# Proximity labelling around the exon junction complex protein Y14 in Trypanosoma brucei procyclic cells

Y14 pairs with Magoh in the core of the exon junction complex, which in animals marks spliced mRNAs for export and quality control. Trypanosomes have almost no introns, but every mRNA receives a spliced leader by trans-splicing. Here Y14 was tagged at its own gene locus with TurboID, a biotin ligase that labels nearby proteins. Biotinylated proteins from the soluble lysate were captured on streptavidin and compared with the same capture from parental cells that carry no fusion. In this study Y14 and Magoh enriched each other but not eIF4AIII, and cells lacking both grew nearly normally. This argues against a canonical exon junction complex in trypanosomes.

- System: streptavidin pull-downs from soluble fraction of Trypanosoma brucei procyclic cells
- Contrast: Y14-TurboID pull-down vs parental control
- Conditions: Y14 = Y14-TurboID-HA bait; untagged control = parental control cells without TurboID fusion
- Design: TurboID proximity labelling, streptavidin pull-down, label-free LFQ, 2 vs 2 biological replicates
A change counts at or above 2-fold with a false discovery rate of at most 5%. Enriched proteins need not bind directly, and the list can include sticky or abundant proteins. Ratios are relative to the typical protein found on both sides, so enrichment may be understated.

Of 289 proteins compared, 83 were enriched.

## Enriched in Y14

| Gene name | Protein | Fold change |
| --- | --- | --- |
| Tb927.10.14950 | Zinc finger CCCH domain-containing protein 40 | 120-fold |

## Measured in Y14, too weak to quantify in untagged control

| Gene | Name | Replicates detected |
| --- | --- | --- |
| Tb927.7.1170 | RNA-binding protein Y14 | 2/2 |
| Tb927.10.2810 | hypothetical protein, conserved | 2/2 |
| Tb927.10.6680 | member of the NOL1/NOP2/sun family of proteins | 2/2 |
| Tb927.2.5850 | small nuclear ribonucleoprotein SmD2 | 2/2 |
| Tb927.9.3480 | U5Cwc21 small nuclear ribonucleoprotein | 2/2 |
| Tb927.11.14950 | zinc finger protein 2 | 2/2 |
| Tb927.2.2460 | ubiquitin-conjugating enzyme E2, putative | 2/2 |
| Tb927.7.1100 | hypothetical protein, conserved | 2/2 |
| Tb927.9.13460 | Spt4/RpoE2 zinc finger, putative | 2/2 |
| Tb927.10.14240 | N-myristoyltransferase | 2/2 |
| Tb927.5.2060 | Cell division cycle 5-like protein | 2/2 |
| Tb927.3.3030 | phosphatidylcholine transfer protein, putative | 2/2 |
| Tb927.10.1400 | hypoxanthine-guanine phosphoribosyltransferase | 2/2 |
| Tb927.10.7960 | hypothetical protein, conserved | 2/2 |
| Tb927.6.4950 | Protein mago nashi homolog | 2/2 |
| Tb927.9.7250 | hypothetical protein, conserved | 2/2 |
| Tb927.9.11110 | U5 snRNA-associated splicing factor | 2/2 |
| Tb927.3.5470 | hypothetical protein, conserved | 2/2 |
| Tb927.10.11660 | hypothetical protein, conserved | 2/2 |
| Tb927.3.1090 | U1 small nuclear ribonucleoprotein 24 kDa | 2/2 |
| Tb11.v5.0189 | condensin complex subunit 2, putative | 2/2 |
| Tb927.10.6700 | Kinetochore interacting protein 3 | 2/2 |
| Tb927.5.1270 | Acidic leucine-rich nuclear phosphoprotein 32 family member | 2/2 |
| Tb927.11.8090 | protein phosphatase 1, putative | 2/2 |
| Tb927.6.160 | retrotransposon hot spot protein 1 (RHS1), putative | 2/2 |
| Tb927.9.4080 | Stumpy formation signalling pathway protein, putative | 2/2 |
| Tb927.10.5280 | pre-mRNA splicing factor ATP-dependent RNA helicase, putative | 2/2 |
| Tb927.11.12030 | hypothetical protein, conserved | 2/2 |
| Tb927.3.3970 | Cell growth-regulating nucleolar protein, putative | 2/2 |
| Tb927.6.3130 | queuine tRNA-ribosyltransferase, putative | 2/2 |
| Tb927.6.600 | CCR4-associated factor 1 | 2/2 |
| Tb927.11.370 | repressor activator protein 1 | 2/2 |
| Tb927.10.12590 | hypothetical protein, conserved | 2/2 |
| Tb927.7.660 | Jumonji domain protein CLD1 | 2/2 |
| Tb927.7.6450 | tRNA-dihydrouridine synthase 3, putative | 2/2 |
| Tb927.10.9410 | Selenophosphate synthetase 2 | 2/2 |
| Tb927.5.1880 | Ecotin-like protein 2 | 2/2 |
| Tb927.1.1030 | Nucleolar protein 49 | 2/2 |
| Tb927.7.6180 | hypothetical protein, conserved | 2/2 |
| Tb927.11.4360 | Protein of unknown function (DUF1014), putative | 2/2 |
| Tb927.9.4000 | hypothetical protein, conserved | 2/2 |
| Tb927.7.4960 | hypothetical protein, conserved | 2/2 |
| Tb927.9.15060 | rRNA processing protein, putative | 2/2 |
| Tb927.10.3540 | DNA-directed RNA polymerase I subunit RPA31 | 2/2 |
| Tb927.5.440 | trans-sialidase, putative | 2/2 |
| Tb927.8.4500 | Eukaryotic translation initiation factor 4 gamma 5 | 2/2 |
| Tb927.10.15380 | U3 snoRNA-associated protein UTP11, putative | 2/2 |
| Tb927.9.12670 | predicted zinc finger protein | 2/2 |
| Tb11.v5.0660 | histone deacetylase, putative | 2/2 |
| Tb927.2.4810 | Component of motile flagella 5 | 2/2 |
| Tb927.10.2120 | U1 small nuclear ribonucleoprotein C, putative | 2/2 |
| Tb927.8.7400 | RNA polymerase IIA largest subunit | 2/2 |
| Tb927.7.4450 | nucleus and spindle associated protein 3 | 2/2 |
| Tb927.1.880 | Midasin, putative | 2/2 |
| Tb927.4.3150 | NUFIP body protein 1 | 2/2 |
| Tb927.8.7490 | symplekin | 2/2 |
| Tb927.3.3190 | Serine/threonine-protein kinase NEK7, putative | 2/2 |
| Tb927.11.8060 | SNARE associated Golgi protein, putative | 2/2 |
| Tb927.5.1560 | ATP-dependent DEAD/H RNA helicase, putative | 2/2 |
| Tb927.11.12640 | PH domain containing protein, putative | 2/2 |
| Tb927.11.5230 | hypothetical protein, conserved | 2/2 |
| Tb927.10.5810 | The ARF-like 2 binding protein BART, putative | 2/2 |
| Tb927.6.2780 | U3 small nuclear ribonucleoprotein (snRNP), putative | 2/2 |
| Tb927.3.3740 | Nuclear FMR1 interacting protein 1 | 2/2 |
| Tb927.1.5000 | Uncharacterized protein | 2/2 |
| Tb927.9.2730 | hypothetical protein, conserved | 2/2 |
| Tb927.9.9580 | tubulin tyrosine ligase protein, putative | 2/2 |
| Tb927.2.4510 | cdc2-related kinase 9 | 2/2 |
| Tb927.4.4550 | Purine-Responsive Element Binding Protein 1 | 2/2 |
| Tb927.10.2910 | splicing factor PTSR1 interacting protein | 2/2 |
| Tb927.7.5300 | C2 domain/Ankyrin repeats (3 copies), putative | 2/2 |
| Tb927.6.3160 | splicing factor 3a, putative | 2/2 |
| Tb927.6.2250 | rac serine-threonine kinase, putative | 2/2 |
| Tb927.10.12030 | hypothetical protein, conserved | 2/2 |
| Tb927.11.2350 | hypothetical protein, conserved | 2/2 |
| Tb927.11.560 | hypothetical protein, conserved | 2/2 |
| Tb927.10.4940 | Nuclear Dbf2-related kinase | 2/2 |
| Tb927.6.4960 | Zinc finger CCCH domain-containing protein 47 | 2/2 |
| Tb927.11.6330 | 6-phosphogluconolactonase | 2/2 |
| Tb927.2.5760 | Flagellar Member 8 | 2/2 |
| Tb927.7.1890 | hypothetical protein, conserved | 2/2 |
| Tb927.10.13220 | cyclophilin type peptidyl-prolyl cis-trans isomerase, putative | 2/2 |

Y14 itself ranks near the top, together with RNA-processing and transcription proteins such as the Sm protein SmD2, the U5 snRNP protein Cwc21, a Cdc5-like splicing factor, Spt4 and the CCCH zinc finger protein ZC3H40. Labelling around nuclear baits is broad, and other nuclear TurboID baits enrich many of the same proteins. Most rows are therefore better read as Y14's nuclear neighbourhood than as direct binding partners.